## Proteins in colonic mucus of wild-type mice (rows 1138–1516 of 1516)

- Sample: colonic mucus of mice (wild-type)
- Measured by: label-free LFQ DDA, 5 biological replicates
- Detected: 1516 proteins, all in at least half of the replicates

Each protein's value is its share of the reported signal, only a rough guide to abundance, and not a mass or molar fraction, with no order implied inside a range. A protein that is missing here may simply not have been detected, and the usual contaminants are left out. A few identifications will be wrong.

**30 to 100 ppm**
gene	protein
Aamdc	Mth938 domain-containing protein
Acad9	Complex I assembly factor ACAD9, mitochondrial
Acbd3	Golgi resident protein GCP60
Acp6	Lysophosphatidic acid phosphatase type 6
Acss2	Acetyl-coenzyme A synthetase, cytoplasmic
Afdn	Afadin
Afg3l2	Mitochondrial inner membrane m-AAA protease component AFG3L2
Akap13	A-kinase anchor protein 13
Alad	Delta-aminolevulinic acid dehydratase
Aldh16a1	Aldehyde dehydrogenase family 16 member A1
Aldh3a2	Aldehyde dehydrogenase family 3 member A2
Ap1g1	AP-1 complex subunit gamma-1
Apex1	DNA repair nuclease/redox regulator APEX1
Apool	MICOS complex subunit Mic27
Atp5mg	ATP synthase F(0) complex subunit g, mitochondrial
Atp5mk	ATP synthase F(0) complex subunit k, mitochondrial
Atxn2l	Ataxin-2-like protein
Bag1	BAG family molecular chaperone regulator 1
Bcl2l14	Apoptosis facilitator Bcl-2-like protein 14
Btf3	Transcription factor BTF3
Bzw1	eIF5-mimic protein 2
Camk1d	Calcium/calmodulin-dependent protein kinase type 1D
Cars1	Cysteine--tRNA ligase, cytoplasmic
Cbs	Cystathionine beta-synthase
Chmp3	Charged multivesicular body protein 3
Chtop	Chromatin target of PRMT1 protein
Cldn3	Claudin-3
Cops2	COP9 signalosome complex subunit 2
Cox6b1	Cytochrome c oxidase subunit 6B1
Cpped1	Serine/threonine-protein phosphatase CPPED1
Cpt2	Carnitine O-palmitoyltransferase 2, mitochondrial
Csnk2a1	Casein kinase II subunit alpha
Cyp3a13	Cytochrome P450 3A13
Czib	CXXC motif containing zinc binding protein
Dcps	m7GpppX diphosphatase
Ddx19a	ATP-dependent RNA helicase DDX19A
Denr	Density-regulated protein
Dnajc7	DnaJ homolog subfamily C member 7
Dnm1l	Dynamin-1-like protein
Dpep1	Dipeptidase 1
Edf1	Endothelial differentiation-related factor 1
Ehd1	EH domain-containing protein 1
Eif3l	Eukaryotic translation initiation factor 3 subunit L
Eif4a2	Eukaryotic initiation factor 4A-II
Epb41l1	Band 4.1-like protein 1
Epb41l3	Band 4.1-like protein 3
Ero1a	ERO1-like protein alpha
Fabp4	Fatty acid-binding protein, adipocyte
Fau	Ubiquitin-like FUBI-ribosomal protein eS30 fusion protein
Fhl1	Four and a half LIM domains protein 1
Fkbp5	Peptidyl-prolyl cis-trans isomerase FKBP5
G3bp1	Ras GTPase-activating protein-binding protein 1
Glrx5	Glutaredoxin-related protein 5, mitochondrial
Golga4	Golgin subfamily A member 4
Gpd1	Glycerol-3-phosphate dehydrogenase [NAD(+)], cytoplasmic
Hgs	Hepatocyte growth factor-regulated tyrosine kinase substrate
Hibadh	3-hydroxyisobutyrate dehydrogenase, mitochondrial
Hip1r	Huntingtin-interacting protein 1-related protein
Hnrnpll	Heterogeneous nuclear ribonucleoprotein L-like
Hypk	Huntingtin-interacting protein K
Ist1	IST1 homolog
Itgb1	Integrin beta-1
Jpt2	Jupiter microtubule associated homolog 2
Kras	GTPase KRas
Llgl2	LLGL scribble cell polarity complex component 2
Lpp	Lipoma-preferred partner homolog
Lrrfip2	Leucine-rich repeat flightless-interacting protein 2
Luc7l3	Luc7-like protein 3
Mapk13	Mitogen-activated protein kinase 13
Mcu	Calcium uniporter protein, mitochondrial
Mep1a	Meprin A subunit alpha
Mgam2-ps	Sucrase-isomaltase, intestinal
Mix23	Protein MIX23
Mri1	Methylthioribose-1-phosphate isomerase
Muc4	Mucin-4
Naa10/Naa11	N-alpha-acetyltransferase 10
Naip1/Naip5	Baculoviral IAP repeat-containing protein 1a
Nckap1	Nck-associated protein 1
Ndufa4	Cytochrome c oxidase subunit NDUFA4
Ndufs2	NADH dehydrogenase [ubiquinone] iron-sulfur protein 2, mitochondrial
Nhlrc2	NHL repeat-containing protein 2
Nipsnap1	Protein NipSnap homolog 1
Nucb2	Nucleobindin-2
Nucks1	Nuclear ubiquitous casein and cyclin-dependent kinase substrate 1
Otub1	Ubiquitin thioesterase OTUB1
Pcbd1	Pterin-4-alpha-carbinolamine dehydratase
Pccb	Propionyl-CoA carboxylase beta chain, mitochondrial
Pcnp	PEST proteolytic signal-containing nuclear protein
Pdhx	Pyruvate dehydrogenase protein X component, mitochondrial
Pfas	Phosphoribosylformylglycinamidine synthase
Pkp2	Plakophilin-2
Plekha6	Pleckstrin homology domain-containing family A member 6
Por	NADPH--cytochrome P450 reductase
Prrc2c	Protein PRRC2C
Puf60	Poly(U)-binding-splicing factor PUF60
Qsox1	Sulfhydryl oxidase 1
Rab21	Ras-related protein Rab-21
Rangap1	Ran GTPase-activating protein 1
Rbm3	RNA-binding protein 3
Rbm8a	RNA-binding protein 8A
Rhoc	Rho-related GTP-binding protein RhoC
Rhpn2	Rhophilin-2
Rpia	Ribose-5-phosphate isomerase
Rprd1b	Regulation of nuclear pre-mRNA domain-containing protein 1B
Scamp1	Secretory carrier-associated membrane protein 1
Scfd1	Sec1 family domain-containing protein 1
Sec23a	Protein transport protein Sec23A
Sf3a3	Splicing factor 3A subunit 3
Sf3b3	Splicing factor 3B subunit 3
Sh3glb1	Endophilin-B1
Slc25a11	Mitochondrial 2-oxoglutarate/malate carrier protein
Slc3a2	Amino acid transporter heavy chain SLC3A2
Smap1	Stromal membrane-associated protein 1
Spcs2	Signal peptidase complex subunit 2
Sra1	Steroid receptor RNA activator 1
Srm	Spermidine synthase
Srprb	Signal recognition particle receptor subunit beta
Srrm2	Serine/arginine repetitive matrix protein 2
Stk25	Serine/threonine-protein kinase 25
Stt3a	Dolichyl-diphosphooligosaccharide--protein glycosyltransferase subunit STT3A
Stx12	Syntaxin-12
Stx7	Syntaxin-7
Supt16h	FACT complex subunit SPT16
Timm9	Mitochondrial import inner membrane translocase subunit Tim9
Tm9sf4	Transmembrane 9 superfamily member 4
Tomm70	Mitochondrial import receptor subunit TOM70
Tpp2	Tripeptidyl-peptidase 2
Trap1	Heat shock protein 75 kDa, mitochondrial
Trim25	E3 ubiquitin/ISG15 ligase TRIM25
Trip10	Cdc42-interacting protein 4
Trp53i11	Tumor protein p53-inducible protein 11
Ubap2l	Ubiquitin-associated protein 2-like
Ube2m	NEDD8-conjugating enzyme Ubc12
Uchl5	Ubiquitin carboxyl-terminal hydrolase isozyme L5
Xdh	Xanthine dehydrogenase/oxidase

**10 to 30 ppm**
gene	protein_name
1810065E05Rik	RIKEN cDNA 1810065E05 gene
Abcc3	ATP-binding cassette sub-family C member 3
Acad8	Isobutyryl-CoA dehydrogenase, mitochondrial
Acot8	Acyl-coenzyme A thioesterase 8
Actr1a	Alpha-centractin
Acyp1	Acylphosphatase-1
Adrm1	Proteasomal ubiquitin receptor ADRM1
Adsl	Adenylosuccinate lyase
Akr1e2	1,5-anhydro-D-fructose reductase
Aldh1a7	Aldehyde dehydrogenase, cytosolic 1
Ank3	Ankyrin-3
Anxa13	Annexin A13
Ap1s1	AP-1 complex subunit sigma-1A
Ap2a2	AP-2 complex subunit alpha-2
Ap2b1	AP-2 complex subunit beta
Ap3d1	AP-3 complex subunit delta-1
Arfgap2	ADP-ribosylation factor GTPase-activating protein 2
Arglu1	Arginine and glutamate-rich protein 1
Arl1	ADP-ribosylation factor-like protein 1
Atp6v1h	V-type proton ATPase subunit H
Bag3	BAG family molecular chaperone regulator 3
Bag6	Large proline-rich protein BAG6
Bcat2	Branched-chain-amino-acid aminotransferase, mitochondrial
Bub3	Mitotic checkpoint protein BUB3
Calml4	Calmodulin-like protein 4
Cant1	Soluble calcium-activated nucleotidase 1
Capn13	Calpain-13
Ccar1	Cell division cycle and apoptosis regulator protein 1
Ccdc47	PAT complex subunit CCDC47
Ccdc6	Coiled-coil domain-containing protein 6
Cdc42bpb	Serine/threonine-protein kinase MRCK beta
Cdhr5	Cadherin-related family member 5
Ces1d	Carboxylesterase 1D
Ces1f	Carboxylesterase 1F
Ces2a	Pyrethroid hydrolase Ces2a
Cfb	Complement factor B
Clcn2	Chloride channel protein 2
Clip1	CAP-Gly domain-containing linker protein 1
Clpp	ATP-dependent Clp protease proteolytic subunit, mitochondrial
Cluh	Clustered mitochondria protein homolog
Coro7	Coronin-7
Cp	Ceruloplasmin
Cpsf6	Cleavage and polyadenylation specificity factor subunit 6
Cpt1a	Carnitine O-palmitoyltransferase 1, liver isoform
Cryz	Quinone oxidoreductase
Cyfip1	Cytoplasmic FMR1-interacting protein 1
Ddx21	Nucleolar RNA helicase 2
Ddx3y	ATP-dependent RNA helicase DDX3Y
Ddx46	Probable ATP-dependent RNA helicase DDX46
Ddx6	Probable ATP-dependent RNA helicase DDX6
Dhx15	ATP-dependent RNA helicase DHX15
Dnajc8	DnaJ homolog subfamily C member 8
Dnajc9	DnaJ homolog subfamily C member 9
Drg1	Developmentally-regulated GTP-binding protein 1
Dtx3l	E3 ubiquitin-protein ligase DTX3L
Dusp3	Dual specificity protein phosphatase 3
Dynll2/Dynll1	Dynein light chain 2, cytoplasmic
Eftud2	116 kDa U5 small nuclear ribonucleoprotein component
Ehd4	EH domain-containing protein 4
Ehhadh	Peroxisomal bifunctional enzyme
Eif3f	Eukaryotic translation initiation factor 3 subunit F
Eif4ebp2	Eukaryotic translation initiation factor 4E-binding protein 2
Eif4g2	Eukaryotic translation initiation factor 4 gamma 2
Endog	Endonuclease G, mitochondrial
Erbin	Erbin
Fam107b	Protein FAM107B
Fam98b	Protein FAM98B
Fgg	Fibrinogen gamma chain
Fkbp15	FK506-binding protein 15
Ftl1	Ferritin light chain 1
Gatad2a	Transcriptional repressor p66 alpha
Gclc	Glutamate--cysteine ligase catalytic subunit
Gcnt3	Beta-1,3-galactosyl-O-glycosyl-glycoprotein beta-1,6-N-acetylglucosaminyltransferase 3
Gfm1	Elongation factor G, mitochondrial
Gna13	Guanine nucleotide-binding protein subunit alpha-13
Golph3	Golgi phosphoprotein 3
Gopc	Golgi-associated PDZ and coiled-coil motif-containing protein
Gorasp2	Golgi reassembly-stacking protein 2
Hint2	Adenosine 5'-monophosphoramidase HINT2
Hnrnpr	Heterogeneous nuclear ribonucleoprotein Q
Hnrnpul1	Heterogeneous nuclear ribonucleoprotein U-like protein 1
Hook1	Protein Hook homolog 1
Hsd17b11	Estradiol 17-beta-dehydrogenase 11
Hsd17b8	(3R)-3-hydroxyacyl-CoA dehydrogenase
Ifi35	Interferon-induced 35 kDa protein homolog
Ifih1	Interferon-induced helicase C domain-containing protein 1
Igbp1	Immunoglobulin-binding protein 1
Igf2bp2	Insulin-like growth factor 2 mRNA-binding protein 2
Ighg1	Ig gamma-1 chain C region secreted form
Ighv14-2	Immunoglobulin heavy variable 14-2
Igkv4-58	Ig kappa chain V-IV region S107B
Igkv5-39	Immunoglobulin kappa variable 5-39
Igtp	Immunity-related GTPase family M protein 3
Kctd12	BTB/POZ domain-containing protein KCTD12
Ktn1	Kinectin
Lactb2	Endoribonuclease LACTB2
Ldhb	L-lactate dehydrogenase B chain
Lgals1	Galectin-1
Lgals9	Galectin-9
Lman2	Vesicular integral-membrane protein VIP36
Lonp1	Lon protease homolog, mitochondrial
Lsm8	U6 snRNA-associated Sm-like protein LSm8
Lum	Lumican
Luzp1	Leucine zipper protein 1
Lztfl1	Leucine zipper transcription factor-like protein 1
Map2k3	Dual specificity mitogen-activated protein kinase kinase 3
Mapre2	Microtubule-associated protein RP/EB family member 2
Mbnl2	Muscleblind-like protein 2
Mcm2	DNA replication licensing factor MCM2
Mcm4	DNA replication licensing factor MCM4
Mdp1	Magnesium-dependent phosphatase 1
Mob1b	MOB kinase activator 1B
Mrpl40	Large ribosomal subunit protein mL40
Mrps23	Small ribosomal subunit protein mS23
Mug1/Mug2	Murinoglobulin-1
Myo1c	Unconventional myosin-Ic
Napa	Alpha-soluble NSF attachment protein
Napg	Gamma-soluble NSF attachment protein
Naprt	Nicotinate phosphoribosyltransferase
Ndufa10	NADH dehydrogenase [ubiquinone] 1 alpha subcomplex subunit 10, mitochondrial
Ndufa13	NADH dehydrogenase [ubiquinone] 1 alpha subcomplex subunit 13
Ndufa2	NADH dehydrogenase [ubiquinone] 1 alpha subcomplex subunit 2
Ndufaf2	NADH dehydrogenase [ubiquinone] 1 alpha subcomplex assembly factor 2
Ndufc2	NADH dehydrogenase [ubiquinone] 1 subunit C2
Ndufs7	NADH dehydrogenase [ubiquinone] iron-sulfur protein 7, mitochondrial
Ndufs8	NADH dehydrogenase [ubiquinone] iron-sulfur protein 8, mitochondrial
Ndufv1	NADH dehydrogenase [ubiquinone] flavoprotein 1, mitochondrial
Ndufv2	NADH dehydrogenase [ubiquinone] flavoprotein 2, mitochondrial
Necap2	Adaptin ear-binding coat-associated protein 2
Niban1	Protein Niban 1
Nln	Neurolysin, mitochondrial
Nomo1	BOS complex subunit NOMO1
Nsdhl	Sterol-4-alpha-carboxylate 3-dehydrogenase, decarboxylating
Nudt5	ADP-sugar pyrophosphatase
Opa1	Dynamin-like GTPase OPA1, mitochondrial
Pabpc4	Polyadenylate-binding protein
Paics	Bifunctional phosphoribosylaminoimidazole carboxylase/phosphoribosylaminoimidazole succinocarboxamide synthetase
Parp4	Protein mono-ADP-ribosyltransferase PARP4
Parva	Alpha-parvin
Pawr	PRKC apoptosis WT1 regulator protein
Pcyt2	Ethanolamine-phosphate cytidylyltransferase
Pdcd6	Programmed cell death protein 6
Pfdn5	Prefoldin subunit 5
Pitpnb	Phosphatidylinositol transfer protein beta isoform
Pkp3	Plakophilin-3
Plaa	Phospholipase A-2-activating protein
Plekha7	Pleckstrin homology domain-containing family A member 7
Plg	Plasminogen
Poldip3	Polymerase delta-interacting protein 3
Ppm1b	Protein phosphatase 1B
Ppp1r11	E3 ubiquitin-protein ligase PPP1R11
Ppp2cb	Serine/threonine-protein phosphatase 2A catalytic subunit beta isoform
Ppp2r5d	Serine/threonine-protein phosphatase 2A 56 kDa regulatory subunit
Ppp3r1	Calcineurin subunit B type 1
Prom1	Prominin-1
Prr15l	Proline-rich protein 15-like protein
Psat1	Phosphoserine aminotransferase
Psmd5	26S proteasome non-ATPase regulatory subunit 5
Ptbp3	Polypyrimidine tract-binding protein 3
Pxn	Paxillin
Pycr2	Pyrroline-5-carboxylate reductase 2
Rab8a	Ras-related protein Rab-8A
Rabac1	Prenylated Rab acceptor protein 1
Rala	Ras-related protein Ral-A
Ranbp3	Ran-binding protein 3
Rap1gds1	Rap1 GTPase-GDP dissociation stimulator 1
Rbm25	RNA-binding protein 25
Rbm39	RNA-binding protein 39
Rcc2	Protein RCC2
Rnf213	E3 ubiquitin-protein ligase RNF213
Rnps1	RNA-binding protein with serine-rich domain 1
Rock1	Rho-associated protein kinase 1
Rps6ka3	Ribosomal protein S6 kinase alpha-3
Sdf4	45 kDa calcium-binding protein
Sec23ip	SEC23-interacting protein
Sec24d	SEC24 homolog D, COPII coat complex component
Setd3	Actin-histidine N-methyltransferase
Shmt2	Serine hydroxymethyltransferase, mitochondrial
Skt	Sickle tail protein
Slc44a1	Choline transporter-like protein 1
Slc67a1	Solute carrier family 22 member 18
Slc9a3	Sodium/hydrogen exchanger 3
Smarca5	SWI/SNF-related matrix-associated actin-dependent regulator of chromatin subfamily A member 5
Snrpa1	U2 small nuclear ribonucleoprotein A'
Snx6	Sorting nexin-6
Specc1	Cytospin-B
Srrm1	Serine/arginine repetitive matrix protein 1
Srsf5	Serine/arginine-rich splicing factor 5
Ssr3	Translocon-associated protein subunit gamma
Ssrp1	FACT complex subunit SSRP1
St3gal4	CMP-N-acetylneuraminate-beta-galactosamide-alpha-2,3-sialyltransferase 4
St6galnac6	Alpha-N-acetylgalactosaminide alpha-2,6-sialyltransferase 6
Stk10	Serine/threonine-protein kinase 10
Stoml2	Stomatin-like protein 2, mitochondrial
Stub1	E3 ubiquitin-protein ligase CHIP
Stxbp2	Syntaxin-binding protein 2
Sumo1	Small ubiquitin-related modifier 1
Swap70	Switch-associated protein 70
Tap2	Antigen peptide transporter 2
Tbc1d2	TBC1 domain family member 2A
Tcerg1	Transcription elongation regulator 1
Tfam	Transcription factor A, mitochondrial
Tgm2	Protein-glutamine gamma-glutamyltransferase 2
Thop1	Thimet oligopeptidase
Timm8b	Mitochondrial import inner membrane translocase subunit Tim8 B
Tjp1	Tight junction protein 1
Tjp3	Tight junction protein ZO-3
Tmed4	Transmembrane emp24 domain-containing protein 4
Tmx1	Thioredoxin-related transmembrane protein 1
Tomm40	Mitochondrial import receptor subunit TOM40 homolog
Trim2	Tripartite motif-containing protein 2
Tsfm	Elongation factor Ts, mitochondrial
Tsg101	Tumor susceptibility gene 101 protein
Ttc39a	Tetratricopeptide repeat protein 39A
Txndc9	Thioredoxin domain-containing protein 9
Uba5	Ubiquitin-like modifier-activating enzyme 5
Uba7	Ubiquitin-like modifier-activating enzyme 7
Ubl4a	Ubiquitin-like protein 4A
Ubtf	Nucleolar transcription factor 1
Usp9x/Usp9y	Ubiquitin carboxyl-terminal hydrolase 9X
Vat1	Synaptic vesicle membrane protein VAT-1 homolog
Vps25	Vacuolar protein-sorting-associated protein 25
Vps26a	Vacuolar protein sorting-associated protein 26A
Vwa8	von Willebrand factor A domain-containing protein 8
Zpr1	Zinc finger protein ZPR1

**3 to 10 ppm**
gene	protein_name
Abraxas2	BRISC complex subunit Abraxas 2
Acaca	Acetyl-CoA carboxylase 1
Ago2	Protein argonaute-2
Anxa6	Annexin A6
Babam1	BRISC and BRCA1-A complex member 1
Bsdc1	BSD domain-containing protein 1
Hibch	3-hydroxyisobutyryl-CoA hydrolase, mitochondrial
Iigp1	Interferon-inducible GTPase 1
Ilf2	Interleukin enhancer-binding factor 2
Lyn	Tyrosine-protein kinase Lyn
Mcm3	DNA replication licensing factor MCM3
Mthfd1l	Monofunctional C1-tetrahydrofolate synthase, mitochondrial
Nck2	Cytoplasmic protein NCK2
Pgrmc1	Membrane-associated progesterone receptor component 1
Ppme1	Protein phosphatase methylesterase 1
Ptpn6	Tyrosine-protein phosphatase non-receptor type 6
Sh3gl1	Endophilin-A2
Stam	Signal transducing adapter molecule 1
Usp4	Ubiquitin carboxyl-terminal hydrolase 4